pykF Pyruvate kinase I in Escherichia coli

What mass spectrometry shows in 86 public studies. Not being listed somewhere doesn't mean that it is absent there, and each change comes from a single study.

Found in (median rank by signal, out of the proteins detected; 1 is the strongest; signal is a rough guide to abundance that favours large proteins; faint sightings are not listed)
cultured cells (Escherichia coli with Eggerthella lenta)	#20 of 1300 (1 study)
adhered cells	#29 of 1000 (1 study)
cultured cells (Escherichia coli with Escherichia virus T7)	#57 of 2700 (1 study)
biofilm	#54 of 2100 (2 studies, 39 to 68)
bdelloplasts (Escherichia coli with Bdellovibrio bacteriovorus)	#46 of 670 (1 study)
cultured cells	#71 of 1600 (69 studies, middle half 48 to 120)
cultured cells (Escherichia coli with Piromyces finnis)	#110 of 1600 (1 study)
cultured cells (Escherichia coli with Escherichia phage hildybeyeler)	#130 of 2400 (1 study)
SNU-C5 cells (Homo sapiens with Escherichia coli)	#2100 of 9100 (1 study)

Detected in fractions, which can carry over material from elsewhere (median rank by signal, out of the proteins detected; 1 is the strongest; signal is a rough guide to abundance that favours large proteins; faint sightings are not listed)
culture medium (Escherichia phage lambda with Escherichia coli)	#57 of 1500 (1 study)
cultured cells, 20S particles	#55 of 1100 (1 study)
cultured cells, 30S ribosomal particles	#57 of 1000 (1 study)
cultured cells, soluble high molecular weight fraction	#77 of 1800 (1 study)
cultured cells, extracellular vesicles	#72 of 750 (1 study)
cultured cells, soluble fraction	#130 of 2100 (1 study)
cultured cells, protein aggregates	#150 of 2400 (1 study)
cultured cells, 40S particles	#100 of 1000 (1 study)
cultured cells, OOPS interphase	#110 of 1100 (1 study)
cultured cells, insoluble fraction	#130 of 1500 (4 studies, 77 to 340)
cultured cells, inclusion bodies	#130 of 1100 (1 study)
cultured cells, 50S ribosomal particles	#140 of 860 (1 study)
colony biofilm, outer membrane and extracellular matrix	#140 of 610 (1 study)
cultured cells, ribosomes	#170 of 660 (1 study)

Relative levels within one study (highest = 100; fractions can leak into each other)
fractions of cultured cells: membrane vesicles, gradient fraction 11 100, membrane vesicles, gradient fraction 2 89, membrane vesicles, gradient fraction 10 84, membrane vesicles 81, down to membrane vesicles, gradient fraction 4 45
fractions of cultured cells: Tris-soluble fraction 100, Tris/Triton X-100-soluble fraction 43

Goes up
Escherichia coli cells; pta mutant vs wild type: 1.5-fold (n=3)
Escherichia coli W3110 Δrha cells carrying a rhamnose-inducible expression vector, grown in LB; periplasmic hGH production (DsbA signal peptide) vs empty vector: 1.7-fold (n=3)
Escherichia coli W3110 Δrha cells carrying a rhamnose-inducible expression vector, grown in LB; periplasmic hGH production (Hbp signal peptide) vs empty vector: 1.7-fold (n=3)
Escherichia coli K12 cells recovered from titanium discs after 24 h; nanopillar surface NW-850-5 vs smooth titanium control surface: 1.4-fold (n=3)
Escherichia coli K-12 cells growing in LB; 90 min outgrowth vs stationary phase (0 min): 1.7-fold (n=2)
Escherichia coli K-12 DH5α cells grown in M9LB medium; early stationary phase vs exponential phase: 1.4-fold (n=3)
human SNU-C5 colorectal cancer cells; EPEC-0 infection (2 h) vs uninfected: 19-fold (n=2)
human SNU-C5 colorectal cancer cells; EPEC-1 infection (2 h) vs uninfected: 91-fold (n=2)
human SNU-C5 colorectal cancer cells; EPEC-2 infection (2 h) vs uninfected: 78-fold (n=2)
human SNU-C5 colorectal cancer cells; EPEC-1 TirAA infection (2 h) vs uninfected: 120-fold (n=2)

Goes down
Escherichia coli K-12 MG1655 cells; L31 deletion vs wild type: 1.8-fold (n=3)
uropathogenic Escherichia coli CFT073 cells grown in MOPS glucose minimal medium; aerobic vs anaerobic growth, wild type: 1.9-fold (n=3)
Escherichia coli K-12 MG1655 cells grown in MOPS glucose minimal medium; aerobic vs anaerobic growth, wild type: 2-fold (n=3)
extraintestinal pathogenic Escherichia coli strain UTI89 grown in LB to mid-log phase; miaA deletion vs wild type: 1.6-fold (n=3)
Escherichia coli K-12 MG1655 cells grown in Gutnick minimal medium and nitrogen-starved for 24 h; hfq deletion vs wild type: 1.5-fold (n=3)
Escherichia coli ATCC 25922 grown to early stationary phase in Mueller-Hinton broth; nitroxoline-resistant mutant M10 vs wild type: 2.1-fold (n=4)
Escherichia coli BW25113 cells grown anaerobically in LB with nitrate; mnmA deletion vs wild type: 1.7-fold (n=3)
formatotrophic engineered Escherichia coli strains carrying a mevalonate pathway plasmid, grown on formate and glucose; K4M-derived strains (cnFDH) vs K4e parent (psFDH), during mevalonate production: 1.9-fold (n=4)
engineered formatotrophic Escherichia coli K4 strains carrying the mevalonate pathway plasmid; K4M* strain vs K4e parental strain, during mevalonate production: 1.8-fold (n=4)
engineered formatotrophic Escherichia coli K4 strains carrying the mevalonate pathway plasmid; evolved K4Me1 vs K4e parental strain, during mevalonate production: 1.9-fold (n=4)
engineered formatotrophic Escherichia coli K4 strains carrying the mevalonate pathway plasmid; evolved K4Me2 vs K4e parental strain, during mevalonate production: 2.9-fold (n=4)
engineered formatotrophic Escherichia coli K4 strains; K4M* strain vs K4e parental strain: 1.6-fold (n=3); this study has 2 more such comparisons
Escherichia coli BLR(DE3) cells grown in Luria Bertani broth; stationary phase (22 h) vs exponential phase (3 h): 6.6-fold (n=5)

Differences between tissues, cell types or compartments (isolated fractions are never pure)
Escherichia coli cultured cells; outer membrane vesicles vs parent whole bacteria: 2.4-fold higher (n=3)